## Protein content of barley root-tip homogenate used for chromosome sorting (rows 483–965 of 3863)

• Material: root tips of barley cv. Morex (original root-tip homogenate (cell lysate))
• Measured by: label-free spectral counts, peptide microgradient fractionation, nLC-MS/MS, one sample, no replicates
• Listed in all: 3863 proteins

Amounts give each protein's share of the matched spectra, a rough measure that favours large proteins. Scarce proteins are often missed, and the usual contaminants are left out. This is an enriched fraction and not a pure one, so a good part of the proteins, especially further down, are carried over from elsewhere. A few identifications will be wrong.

Gene or accession	Protein name	Amount (%)
LOC123444155	Predicted protein	0.051
A0A287Q3C0	Uncharacterized protein	0.051
A0A287Q345	Uncharacterized protein	0.051
A0A287IRS6	Uncharacterized protein	0.051
A0A287IRV4	Uncharacterized protein	0.051
A0A287Q347	Uncharacterized protein	0.051
A0A287Q895	Cysteine synthase	0.051
A0A287Q338	Uncharacterized protein	0.051
M0XNU3	Uncharacterized protein	0.051
A0A287Q3V0	Uncharacterized protein	0.051
A0A287ITX4	Isocitrate dehydrogenase	0.051
M0V292	Uncharacterized protein	0.051
F2EFR1	40S ribosomal protein S6	0.051
A0A287GMW7	Uncharacterized protein	0.051
A0A287Q3B0	Uncharacterized protein	0.051
A0A287Q3V5	Uncharacterized protein	0.051
A0A287Q8X7	Cysteine synthase	0.051
A0A287Q8Y3	Cysteine synthase	0.051
A0A287Q898	Cysteine synthase	0.051
M0YW98	UVR domain-containing protein	0.05
A0A287RUE0	Uncharacterized protein	0.05
LOC123452849	RNA helicase	0.05
A0A287EWS7	Uncharacterized protein	0.05
M0UP66	Uncharacterized protein	0.05
LOC123395040	Predicted protein	0.05
A0A287RRS2	Eukaryotic translation initiation factor 3 subunit E	0.05
A0A287RRS8	Eukaryotic translation initiation factor 3 subunit E	0.05
A0A287SY08	Uncharacterized protein	0.05
F2EJZ0	Predicted protein	0.05
A0A287RU74	Uncharacterized protein	0.05
A0A287RTV4	Uncharacterized protein	0.05
A0A287IDF0	UVR domain-containing protein	0.05
A0A287IDA5	UVR domain-containing protein	0.05
A0A287T025	Tr-type G domain-containing protein	0.05
A0A287R331	UBA_e1_C domain-containing protein	0.05
A0A287SXX7	Uncharacterized protein	0.05
A0A287H2A2	40S ribosomal protein S6	0.05
A0A287SNS5	Uncharacterized protein	0.05
A0A287QI28	Pribosyltran domain-containing protein	0.049
A0A287MBL6	RRM domain-containing protein	0.049
M0WJV7	RRM domain-containing protein	0.049
A0A287X8K8	40S ribosomal protein S24	0.049
A0A287GFY6	6-phosphogluconate dehydrogenase decarboxylating	0.048
A0A287TGY1	Uncharacterized protein	0.048
LOC123452734	Eukaryotic translation initiation factor 3 subunit B	0.048
A0A287RY87	Epimerase domain-containing protein	0.048
A0A287RY05	Epimerase domain-containing protein	0.048
A0A287RXR1	Epimerase domain-containing protein	0.048
A0A287RY15	Epimerase domain-containing protein	0.048
A0A287RY77	Epimerase domain-containing protein	0.048
A0A287GFW2	6-phosphogluconate dehydrogenase decarboxylating	0.048
A0A287GFW4	6-phosphogluconate dehydrogenase decarboxylating	0.048
A0A287RIC1	Eukaryotic translation initiation factor 3 subunit C	0.048
A0A287THB5	Uncharacterized protein	0.048
LOC123424599	26S proteasome regulatory subunit 6B homolog	0.048
A0A287TH02	Uncharacterized protein	0.048
A0A287HMM0	Uncharacterized protein	0.048
A0A287GFX8	6-phosphogluconate dehydrogenase decarboxylating	0.048
A0A287THC3	Uncharacterized protein	0.048
M0YIK4	Eukaryotic translation initiation factor 3 subunit C	0.048
A0A287M3N3	NAD(P)-bd_dom domain-containing protein	0.047
A0A287MTX4	Histone H2A	0.047
A0A287MTW9	Histone H2A	0.047
A0A287M3L4	NAD(P)-bd_dom domain-containing protein	0.047
A0A287TF22	Histone H2B	0.047
A0A287M3N2	NAD(P)-bd_dom domain-containing protein	0.047
A0A287M3L9	NAD(P)-bd_dom domain-containing protein	0.047
A0A287FAC4	Coatomer subunit gamma	0.047
LOC123413656	monodehydroascorbate reductase (NADH)	0.047
A0A287FA98	Coatomer subunit gamma	0.047
A0A287JG07	Plasma membrane ATPase	0.047
A0A287JG58	Plasma membrane ATPase	0.047
A0A287FA86	Coatomer subunit gamma	0.047
M0V6F5	Coatomer subunit gamma	0.047
A0A287FA87	Coatomer subunit gamma	0.047
PFP-BETA	Pyrophosphate--fructose 6-phosphate 1-phosphotransferase subunit beta	0.046
M0VSM9	Transmembrane 9 superfamily member	0.046
A0A287S6Y6	Transmembrane 9 superfamily member	0.046
A0A287S6Y1	Transmembrane 9 superfamily member	0.046
A0A287S6Q1	Transmembrane 9 superfamily member	0.046
A0A287K0F1	Eukaryotic translation initiation factor 3 subunit A	0.046
A0A287S6S9	Transmembrane 9 superfamily member	0.046
A0A287S6P3	Transmembrane 9 superfamily member	0.046
A0A287VBR9	Acyl-coenzyme A oxidase	0.046
A0A287VBS9	Acyl-coenzyme A oxidase	0.046
A0A287X237	Uncharacterized protein	0.046
A0A287NVR9	14_3_3 domain-containing protein	0.046
A0A287LU98	Uncharacterized protein	0.046
A0A287X1U3	Uncharacterized protein	0.046
A0A287X251	Uncharacterized protein	0.046
A0A287X246	Uncharacterized protein	0.046
A0A287X203	Uncharacterized protein	0.046
A0A287GI21	Uncharacterized protein	0.046
A0A287LU93	Uncharacterized protein	0.046
A0A287LU91	Uncharacterized protein	0.046
A0A287JCP7	AAA domain-containing protein	0.045
A0A287NN26	Alanine--tRNA ligase	0.045
A0A287JF20	MPN domain-containing protein	0.045
A0A287HC63	Nop domain-containing protein	0.045
A0A287JCH4	AAA domain-containing protein	0.045
A0A287JF33	MPN domain-containing protein	0.045
LOC123428033	Predicted protein	0.045
A0A287JFA4	MPN domain-containing protein	0.045
A0A287J8A4	Uncharacterized protein	0.045
A0A287JCG8	AAA domain-containing protein	0.045
M0XLI5	Uncharacterized protein	0.045
F2CZ65	Predicted protein	0.045
A0A287FGZ3	Uncharacterized protein	0.045
A0A287HC21	Nop domain-containing protein	0.045
A0A287JFE0	MPN domain-containing protein	0.045
M0YAP1	NAC-A/B domain-containing protein	0.044
F2CT17	Peroxidase	0.044
A0A287JSU1	Peroxidase	0.044
A0A287SZV1	Nascent polypeptide-associated complex subunit beta	0.044
A0A287WK02	Pyruvate dehydrogenase E1 component subunit beta	0.043
LOC123409985	Pyruvate dehydrogenase E1 component subunit beta	0.043
A0A287G9U9	Uncharacterized protein	0.043
A0A287G9W6	Uncharacterized protein	0.043
A0A287G9V4	Uncharacterized protein	0.043
A0A287G9V7	Uncharacterized protein	0.043
A0A287WKD5	Pyruvate dehydrogenase E1 component subunit beta	0.043
M0USG5	Uncharacterized protein	0.043
A0A287WKD0	Pyruvate dehydrogenase E1 component subunit beta	0.043
A0A287WKE0	Pyruvate dehydrogenase E1 component subunit beta	0.043
A0A287GX22	Uncharacterized protein	0.043
LOC123429067	Predicted protein	0.043
A0A287GWZ8	Uncharacterized protein	0.043
A0A287GWZ6	Uncharacterized protein	0.043
A0A287GX43	Uncharacterized protein	0.043
A0A287E536	Uncharacterized protein	0.042
A0A287DVK2	Uncharacterized protein	0.042
M0UKE8	Tubulin alpha chain	0.042
A0A287HQK5	Tubulin alpha chain	0.042
A0A287MB57	Obg-like ATPase 1	0.042
M0V752	Obg-like ATPase 1	0.042
A0A287IFH6	Uncharacterized protein	0.042
A0A287HHB1	PUA domain-containing protein	0.042
A0A287HHB3	PUA domain-containing protein	0.042
A0A287EZH9	Uncharacterized protein	0.042
A0A287HH39	PUA domain-containing protein	0.042
A0A287HH01	PUA domain-containing protein	0.042
A0A287GHA7	26S proteasome non-ATPase regulatory subunit 1 homolog	0.042
A0A287V735	Uncharacterized protein	0.042
M0XH80	26S proteasome non-ATPase regulatory subunit 1 homolog	0.042
LOC123443551	Ligase_CoA domain-containing protein	0.042
A0A287IFP0	Ribosomal_L18_c domain-containing protein	0.041
A0A287IFK7	Ribosomal_L18_c domain-containing protein	0.041
A0A287WXR0	Ribosomal_S13_N domain-containing protein	0.041
A0A287WXJ0	Ribosomal_S13_N domain-containing protein	0.041
LOC123449257	hydroperoxide dehydratase	0.041
A0A287L3K7	Uncharacterized protein	0.041
M0X0Z2	T-complex protein 1 subunit eta	0.041
A0A287TMA9	T-complex protein 1 subunit eta	0.041
A0A287TMR7	T-complex protein 1 subunit eta	0.041
A0A287TMC1	T-complex protein 1 subunit eta	0.041
A0A287TMK5	T-complex protein 1 subunit eta	0.041
A0A287WXF2	Ribosomal_S13_N domain-containing protein	0.041
A0A287WXI0	Ribosomal_S13_N domain-containing protein	0.041
A0A287WXE1	Ribosomal_S13_N domain-containing protein	0.041
A0A287KYN3	DNA helicase	0.041
A0A287IFQ4	Ribosomal_L18_c domain-containing protein	0.041
A0A287WXM5	Ribosomal_S13_N domain-containing protein	0.041
A0A287IFP9	Ribosomal_L18_c domain-containing protein	0.041
A0A287MYC1	Aminopeptidase	0.041
A0A287IZ51	ELFV_dehydrog domain-containing protein	0.041
A0A287SMD0	H15 domain-containing protein	0.041
A0A287SMG9	H15 domain-containing protein	0.041
A0A287SMA1	H15 domain-containing protein	0.041
A0A287MY80	Aminopeptidase	0.041
M0WZ25	Uncharacterized protein	0.041
LOC123443885	Uncharacterized protein	0.041
A0A287FYF3	DNA helicase	0.04
A0A287FYH8	DNA helicase	0.04
A0A287FYI2	DNA helicase	0.04
A0A287FYI9	DNA helicase	0.04
A0A287HD23	WD_REPEATS_REGION domain-containing protein	0.04
A0A287FYG9	DNA helicase	0.04
A0A287FYI6	DNA helicase	0.04
M0UXL2	Uncharacterized protein	0.04
A0A287HDE5	Sec16_C domain-containing protein	0.04
A0A287HD71	Sec16_C domain-containing protein	0.04
A0A287HDD2	Sec16_C domain-containing protein	0.04
A0A287JQ64	Calreticulin	0.04
A0A287JQB4	Calreticulin	0.04
A0A287HD66	WD_REPEATS_REGION domain-containing protein	0.04
A0A287E9D1	Uncharacterized protein	0.04
A0A287FYI0	DNA helicase	0.04
A0A287HD18	WD_REPEATS_REGION domain-containing protein	0.04
A0A287FSX1	NAD(P)-bd_dom domain-containing protein	0.04
A0A287W884	Uncharacterized protein	0.04
A0A287HD28	WD_REPEATS_REGION domain-containing protein	0.04
A0A287HDE0	WD_REPEATS_REGION domain-containing protein	0.04
A0A287W7I7	Uncharacterized protein	0.04
A0A287V9D1	Peptidase_M3 domain-containing protein	0.04
A0A287ILZ1	Aldedh domain-containing protein	0.04
A0A287KXN4	Uncharacterized protein	0.04
LOC123443649	shikimate dehydrogenase (NADP(+))	0.04
A0A287GTZ8	Uncharacterized protein	0.04
A0A287GU29	Uncharacterized protein	0.04
A0A287HDA0	WD_REPEATS_REGION domain-containing protein	0.04
A0A287KXN6	Uncharacterized protein	0.04
A0A287HD61	WD_REPEATS_REGION domain-containing protein	0.04
A0A287HDA6	Sec16_C domain-containing protein	0.04
A0A287HD37	WD_REPEATS_REGION domain-containing protein	0.04
A0A287QXY8	Pyruvate kinase	0.04
M0UFE4	WD_REPEATS_REGION domain-containing protein	0.04
A0A287QXW0	Pyruvate kinase	0.04
A0A287QXY2	Pyruvate kinase	0.04
LOC123399664	Pyruvate kinase	0.04
A0A287HDC7	WD_REPEATS_REGION domain-containing protein	0.04
A0A287M1P6	Alpha-1 4 glucan phosphorylase	0.039
A0A287M1Q8	Alpha-1 4 glucan phosphorylase	0.039
A0A287M1R7	Alpha-1 4 glucan phosphorylase	0.039
A0A287M1P5	Alpha-1 4 glucan phosphorylase	0.039
A0A287PY09	Purple acid phosphatase	0.039
A0A287GK38	Uncharacterized protein	0.039
A0A287GRJ4	WHy domain-containing protein	0.039
A0A287EXJ4	Dihydrolipoyl dehydrogenase	0.039
A0A287GK67	Uncharacterized protein	0.039
A0A287GK50	Uncharacterized protein	0.039
A0A287PY20	Purple acid phosphatase	0.039
A0A287EXJ0	Dihydrolipoyl dehydrogenase	0.039
LOC123449889	Purple acid phosphatase	0.039
M0UGZ2	Dihydrolipoyl dehydrogenase	0.039
LOC123451957	aspartate--tRNA ligase	0.039
A0A287EA47	Uncharacterized protein	0.039
A0A287EA45	Uncharacterized protein	0.039
A0A287QYS2	Uncharacterized protein	0.039
A0A287QU39	Uncharacterized protein	0.039
LOC123426924	14_3_3 domain-containing protein	0.039
M0WSS9	Uncharacterized protein	0.039
A0A287QTM0	Uncharacterized protein	0.039
A0A287QTN9	Uncharacterized protein	0.039
MCM7	DNA replication licensing factor MCM7	0.039
A0A287T4T0	Uncharacterized protein	0.039
A0A287T526	Uncharacterized protein	0.039
A0A287F1X0	Uncharacterized protein	0.038
A0A287F1V1	Uncharacterized protein	0.038
A0A287Q2X6	Alanine--tRNA ligase	0.038
A0A287HWV4	Uncharacterized protein	0.038
A0A287X5I7	Uncharacterized protein	0.038
LOC123448865	malate dehydrogenase	0.038
A0A287RXT6	Proteasome subunit beta type	0.038
M0Z2X3	Phosphoglycerate kinase	0.038
A0A287G1Z4	Phosphoglycerate kinase	0.038
A0A287X5U8	Uncharacterized protein	0.038
A0A287X5L7	Uncharacterized protein	0.038
A0A287Q2Y4	Alanine--tRNA ligase	0.038
A0A287EQC9	Uncharacterized protein	0.038
A0A287EQD6	Uncharacterized protein	0.038
A0A287EQD8	Uncharacterized protein	0.038
A0A287SVP4	Uncharacterized protein	0.037
LOC123444315	Proteasome subunit alpha type	0.037
A0A287H8Z0	NAD(P)-bd_dom domain-containing protein	0.037
A0A287SBF4	Histone H2A	0.037
A0A287EKE6	Uncharacterized protein	0.037
LOC123429101	Histone H2A	0.037
LOC123452177	Histone H2A	0.037
A0A287GFQ3	Uncharacterized protein	0.037
A0A287GFR4	Uncharacterized protein	0.037
A0A287GFS0	Uncharacterized protein	0.037
A0A287GFQ6	Uncharacterized protein	0.037
A0A287EHY0	Uncharacterized protein	0.037
LOC123448379	Predicted protein	0.037
A0A287N3F9	Coatomer subunit alpha	0.037
A0A287K4G5	AA_TRNA_LIGASE_II domain-containing protein	0.037
A0A287T6T1	Uncharacterized protein	0.036
A0A287JEY2	Serine hydroxymethyltransferase	0.036
A0A287UAX6	Ribosomal_L14e domain-containing protein	0.036
A0A287UAY9	Ribosomal_L14e domain-containing protein	0.036
A0A287L8C5	Uncharacterized protein	0.036
LOC123444010	Predicted protein	0.036
M0WA37	Uncharacterized protein	0.036
A0A287T6Z1	Uncharacterized protein	0.036
M0YUL2	Uncharacterized protein	0.036
F2D3Q4	Predicted protein	0.036
M0X690	T-complex protein 1 subunit gamma	0.036
A0A287EWY0	Dihydrolipoyl dehydrogenase	0.036
F2EEU3	Predicted protein	0.036
A0A287EWW4	Dihydrolipoyl dehydrogenase	0.036
LOC123426077	Dihydrolipoyl dehydrogenase	0.036
LOC123409817	Annexin	0.036
F2D355	40S ribosomal protein S16	0.036
A0A287J4N7	Ribosomal_S17_N domain-containing protein	0.036
A0A287J4J0	Ribosomal_S17_N domain-containing protein	0.036
A0A287J4W2	Ribosomal_S17_N domain-containing protein	0.036
A0A287J4M0	Ribosomal_S17_N domain-containing protein	0.036
A0A287J4T7	Ribosomal_S17_N domain-containing protein	0.036
A0A287J4U9	Ribosomal_S17_N domain-containing protein	0.036
A0A287J4V7	Ribosomal_S17_N domain-containing protein	0.036
A0A287J4N0	Ribosomal_S17_N domain-containing protein	0.036
A0A287J4K8	Ribosomal_S17_N domain-containing protein	0.036
A0A287J4K0	Ribosomal_S17_N domain-containing protein	0.036
A0A287J4J4	Ribosomal_S17_N domain-containing protein	0.036
A0A287EWW9	Dihydrolipoyl dehydrogenase	0.036
A0A287J4S9	Ribosomal_S17_N domain-containing protein	0.036
A0A287RVJ0	Pyruvate dehydrogenase E1 component subunit beta	0.036
A0A287WJL1	Uncharacterized protein	0.036
LOC123428052	UDP-arabinopyranose mutase	0.036
PURA	Adenylosuccinate synthetase chloroplastic	0.036
A0A287N3H4	Uncharacterized protein	0.036
A0A287RVV2	Pyruvate dehydrogenase E1 component subunit beta	0.036
LOC123446643	NAD(P)H dehydrogenase (quinone)	0.036
F2DLD4	NAD(P)H dehydrogenase (quinone)	0.036
A0A287WJ88	Uncharacterized protein	0.036
A0A287WJG0	Uncharacterized protein	0.036
A0A287WJC8	Uncharacterized protein	0.036
F2DIT7	Predicted protein	0.036
A0A287WJA5	Uncharacterized protein	0.036
A0A287XWE1	Uncharacterized protein	0.035
LOC123407557	isoleucine--tRNA ligase	0.035
M0VYX8	Uncharacterized protein	0.035
A0A287UPG1	Annexin	0.035
A0A287XW61	Uncharacterized protein	0.035
M0VYC1	Probable 6-phosphogluconolactonase	0.035
A0A287W654	Uncharacterized protein	0.035
A0A287M3J9	Uncharacterized protein	0.035
A0A287J976	Thioredoxin domain-containing protein	0.035
M0Z4F0	Uncharacterized protein	0.035
A0A287J8T7	Uncharacterized protein	0.035
A0A287M3I7	Uncharacterized protein	0.035
A0A287XWD3	Uncharacterized protein	0.035
A0A287WHY4	Uncharacterized protein	0.035
A0A287HAI4	Nop domain-containing protein	0.035
A0A287ISC6	MI domain-containing protein	0.035
A0A287ISD1	MI domain-containing protein	0.035
A0A287ISE7	MI domain-containing protein	0.035
A0A287IS78	MI domain-containing protein	0.035
A0A287HAQ0	Nop domain-containing protein	0.035
A0A287HAJ5	Nop domain-containing protein	0.035
A0A287HAT5	Nop domain-containing protein	0.035
LOC123406977	Dolichyl-diphosphooligosaccharide--protein glycosyltransferase 48 kDa subunit	0.035
A0A287HAR0	Nop domain-containing protein	0.035
A0A287HAT0	Nop domain-containing protein	0.035
LOC123401217	Citrate synthase	0.035
A0A287HAS5	Nop domain-containing protein	0.035
A0A287GBB2	Tr-type G domain-containing protein	0.035
A0A287WI11	Uncharacterized protein	0.035
A0A287K274	PB1 domain-containing protein	0.035
A0A287K2A4	PB1 domain-containing protein	0.035
A0A287K278	PB1 domain-containing protein	0.035
A0A287K236	PB1 domain-containing protein	0.035
A0A287K243	PB1 domain-containing protein	0.035
A0A287I9V4	Aldo_ket_red domain-containing protein	0.035
A0A287I9T5	Aldo_ket_red domain-containing protein	0.035
A0A287HAK5	Nop domain-containing protein	0.035
M0YTA8	Tr-type G domain-containing protein	0.034
A0A287XAD0	Tr-type G domain-containing protein	0.034
A0A287XAB1	Tr-type G domain-containing protein	0.034
A0A287XA71	Tr-type G domain-containing protein	0.034
A0A287G761	Delta-1-pyrroline-5-carboxylate synthase	0.034
A0A287G747	Delta-1-pyrroline-5-carboxylate synthase	0.034
A0A287G751	Delta-1-pyrroline-5-carboxylate synthase	0.034
A0A287G758	Delta-1-pyrroline-5-carboxylate synthase	0.034
A0A287G756	Delta-1-pyrroline-5-carboxylate synthase	0.034
LOC123443052	Phospholipase D	0.034
A0A287G770	Delta-1-pyrroline-5-carboxylate synthase	0.034
F2EDB5	Predicted protein	0.034
A0A287IV68	Predicted protein	0.034
A0A287RP57	Glucose-6-phosphate isomerase	0.033
A0A287M810	Uncharacterized protein	0.033
LOC123445076	WPP domain-containing protein	0.033
LOC123450602	Epimerase domain-containing protein	0.033
A0A287GML3	Epimerase domain-containing protein	0.033
A0A287F0S2	Uncharacterized protein	0.033
A0A287F0Q4	Uncharacterized protein	0.033
A0A287RPB1	Glucose-6-phosphate isomerase	0.033
A0A287RP18	Glucose-6-phosphate isomerase	0.033
M0ZD08	Chymotrypsin inhibitor-2	0.033
A0A287H5I6	AAA domain-containing protein	0.033
A0A287RNW0	Glucose-6-phosphate isomerase	0.033
LOC123442709	Predicted protein	0.033
A0A287K5Y0	Uncharacterized protein	0.033
A0A287K606	Uncharacterized protein	0.033
A0A287K619	Uncharacterized protein	0.033
A0A287F0S7	Uncharacterized protein	0.033
A0A287KHE9	Uncharacterized protein	0.033
M0UFX2	Uncharacterized protein	0.033
A0A287F0R0	Uncharacterized protein	0.033
A0A287V2G5	Aldedh domain-containing protein	0.033
A0A287PQS8	Proteasome subunit alpha type	0.033
LOC123449611	Proteasome subunit alpha type	0.033
A0A287EHZ8	Uncharacterized protein	0.033
A0A287SUX3	PUM-HD domain-containing protein	0.032
A0A287EUU8	Uncharacterized protein	0.032
A0A287SUX0	PUM-HD domain-containing protein	0.032
A0A287NRL9	WD_REPEATS_REGION domain-containing protein	0.032
M0XRQ5	PUM-HD domain-containing protein	0.032
A0A287GUC8	Nucleoside diphosphate kinase	0.032
A0A287SUY6	PUM-HD domain-containing protein	0.032
A0A287JL94	Superoxide dismutase	0.032
A0A287SUX8	PUM-HD domain-containing protein	0.032
A0A287GUG1	Nucleoside diphosphate kinase	0.032
A0A287T697	Acetyltransferase component of pyruvate dehydrogenase complex	0.032
M0VJ84	Acetyltransferase component of pyruvate dehydrogenase complex	0.032
A0A287UAS4	Succinate--CoA ligase	0.032
A0A287UAN6	Succinate--CoA ligase	0.032
A0A287RGY4	Aldedh domain-containing protein	0.032
A0A287RH61	Aldedh domain-containing protein	0.032
A0A287RGR7	Aldedh domain-containing protein	0.032
M0XC59	Amino_oxidase domain-containing protein	0.032
A0A287MAM1	Dolichyl-diphosphooligosaccharide--protein glycosyltransferase subunit 2	0.032
A0A287SUW5	PUM-HD domain-containing protein	0.032
A0A287T6G0	Acetyltransferase component of pyruvate dehydrogenase complex	0.032
A0A287T677	Acetyltransferase component of pyruvate dehydrogenase complex	0.032
A0A287SUZ5	PUM-HD domain-containing protein	0.032
A0A287SUZ0	PUM-HD domain-containing protein	0.032
A0A287SUW0	PUM-HD domain-containing protein	0.032
LOC123399934	Predicted protein	0.032
A0A287R5M7	Uncharacterized protein	0.032
A0A287R5F7	Uncharacterized protein	0.032
A0A287N4H3	Glutamate decarboxylase	0.032
M0XZZ4	Glutamate decarboxylase	0.032
A0A287E068	Uncharacterized protein	0.032
A0A287E092	Uncharacterized protein	0.032
A0A287R5X2	Uncharacterized protein	0.032
A0A287SUU0	PUM-HD domain-containing protein	0.032
LOC123401334	Succinate--CoA ligase	0.032
A0A287E6K3	Uncharacterized protein	0.031
A0A287E6J4	Uncharacterized protein	0.031
A0A287U4Q4	ATP synthase subunit alpha	0.031
A0A287UF91	Peptidase_S8 domain-containing protein	0.031
A0A287IC75	Transket_pyr domain-containing protein	0.031
atpA	ATP synthase subunit alpha chloroplastic	0.031
A0A287NWS6	ATP synthase subunit alpha	0.031
A0A287ICC8	Transket_pyr domain-containing protein	0.031
A0A287FPY6	Serine hydroxymethyltransferase	0.031
A0A287ICA1	Transket_pyr domain-containing protein	0.031
LOC123445535	HP domain-containing protein	0.031
A0A287XA30	EFG_IV domain-containing protein	0.031
A0A287EET9	Uncharacterized protein	0.03
LOC123403311	Predicted protein	0.03
A0A287XB71	Uncharacterized protein	0.03
A0A287M1P4	Alpha-1 4 glucan phosphorylase	0.03
A0A287M1N6	Alpha-1 4 glucan phosphorylase	0.03
M0UNQ9	Uncharacterized protein	0.03
A0A287M1Q7	Alpha-1 4 glucan phosphorylase	0.03
A0A287X4S1	Alba domain-containing protein	0.03
A0A287H7K2	Uncharacterized protein	0.03
A0A287XBH5	Uncharacterized protein	0.03
M0YN00	Peptidylprolyl isomerase	0.03
A0A287RXA5	Uncharacterized protein	0.03
A0A287FMM7	Uncharacterized protein	0.03
M0YN01	Peptidylprolyl isomerase	0.03
A0A287WIC5	Peptidylprolyl isomerase	0.03
M0YMZ9	Peptidylprolyl isomerase	0.03
A0A287SML4	H15 domain-containing protein	0.03
LOC123442870	Guanosine nucleotide diphosphate dissociation inhibitor	0.029
A0A287FX17	Coatomer subunit delta	0.029
LOC123451387	Proteasome subunit beta	0.029
M0Y8I0	Uncharacterized protein	0.029
A0A287FX22	Coatomer subunit delta	0.029
A0A287FX10	Coatomer subunit delta	0.029
A0A287FX38	Coatomer subunit delta	0.029
A0A287FX31	Coatomer subunit delta	0.029
LOC123442185	Coatomer subunit delta	0.029
A0A287XYW6	Amino_oxidase domain-containing protein	0.029
LOC123409725	Predicted protein	0.029
LOC123424734	Ribosomal protein L19	0.029
A0A287ISH2	Ribosomal_L23eN domain-containing protein	0.029
A0A287FZ47	Guanosine nucleotide diphosphate dissociation inhibitor	0.029
LOC123413517	Proteasome subunit beta	0.029
A0A287K7P8	Cysteine synthase	0.029
LOC123448864	Predicted protein	0.029
A0A287H480	Transket_pyr domain-containing protein	0.029
M0XCF8	Uncharacterized protein	0.029
A0A287R697	Polyadenylate-binding protein	0.029
A0A287P469	Aminotran_1_2 domain-containing protein	0.029
A0A287P4F8	Aminotran_1_2 domain-containing protein	0.029
A0A287FX20	Coatomer subunit delta	0.029
A0A287WYA4	PfkB domain-containing protein	0.029
A0A287P473	Aminotran_1_2 domain-containing protein	0.029
A0A287WSJ4	CS domain-containing protein	0.028
A0A287ERI0	Uncharacterized protein	0.028
A0A287SRY1	Dihydrolipoamide acetyltransferase component of pyruvate dehydrogenase complex	0.028
A0A287SM79	H15 domain-containing protein	0.028
A0A287SMB0	H15 domain-containing protein	0.028
A0A287UMN5	Acetolactate synthase	0.028
GST6	Glutathione transferase	0.028
F2DHV6	Co-chaperone protein p23	0.028
A0A287WSB8	CS domain-containing protein	0.028
A0A287WSC2	CS domain-containing protein	0.028
A0A287WSE7	CS domain-containing protein	0.028